**myl12b (Myosin light chain 12B) in Xenopus tropicalis**

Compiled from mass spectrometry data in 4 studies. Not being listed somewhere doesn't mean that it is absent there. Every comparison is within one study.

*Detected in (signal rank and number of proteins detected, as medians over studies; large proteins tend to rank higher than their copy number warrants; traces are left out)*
  toe tip	no. 350 of 2300 (1 study)
  back skin	no. 340 of 2100 (1 study)
  toe tip with claw	no. 460 of 2100 (1 study)
  embryo	no. 890 of 1900 (1 study)

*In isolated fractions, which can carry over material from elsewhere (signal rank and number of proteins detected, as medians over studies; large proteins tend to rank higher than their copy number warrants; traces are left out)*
  skin, stratum corneum	no. 250 of 1200 (1 study)

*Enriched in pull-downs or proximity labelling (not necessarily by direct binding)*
  HA-E2f1 pull-down vs control pull-down [anti-HA immunoprecipitates from stage 8 Xenopus tropicalis embryos]: 2.3× (n=2)